**Mycolicibacterium smegmatis car (Carboxylic acid reductase)**

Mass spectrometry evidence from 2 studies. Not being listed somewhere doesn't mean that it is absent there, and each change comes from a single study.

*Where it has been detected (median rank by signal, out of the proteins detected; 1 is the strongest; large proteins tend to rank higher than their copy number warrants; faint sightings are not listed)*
  cultured cells	no. 1000 of 3800 (2 studies, 560 to 1500)

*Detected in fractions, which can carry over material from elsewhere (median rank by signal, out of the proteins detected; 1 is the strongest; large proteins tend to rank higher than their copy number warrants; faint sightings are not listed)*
  cultured cells, ribosomes	no. 830 of 3100 (1 study)

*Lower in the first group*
  Mycolicibacterium smegmatis MC2 155 cultures grown in 7H9 medium; heat shock 45 °C for 3 h vs 37 °C, wild type: 2.4x (n=3)